**UPRT – Uracil phosphoribosyltransferase homolog, Sus scrofa**

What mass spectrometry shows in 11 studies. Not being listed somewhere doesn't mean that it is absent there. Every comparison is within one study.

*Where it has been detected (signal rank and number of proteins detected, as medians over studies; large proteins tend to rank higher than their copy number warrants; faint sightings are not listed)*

• stomach fundus	#1700 of 2400 (1 study)
• pancreatic ductal organoids	#3100 of 8300 (1 study)
• left ventricle	#2400 of 5000 (1 study)
• heart left ventricle	#2100 of 3500 (1 study)
• pancreas	#2800 of 6500 (2 studies, 2300 to 3400)
• left atrium	#2600 of 5200 (1 study)
• right ventricle	#2600 of 5000 (1 study)
• right atrium	#2700 of 5200 (1 study)
• duodenum	#2200 of 3500 (1 study)
• jejunum	#2300 of 3500 (1 study)
• kidney	#2300 of 3300 (1 study)
• endometrium	#3000 of 5100 (1 study)
• cerebral cortex	#2900 of 4600 (1 study)
• liver	#3300 of 5600 (1 study)
• caudate nucleus	#3400 of 5100 (1 study)
• longissimus dorsi muscle	#3400 of 5100 (1 study)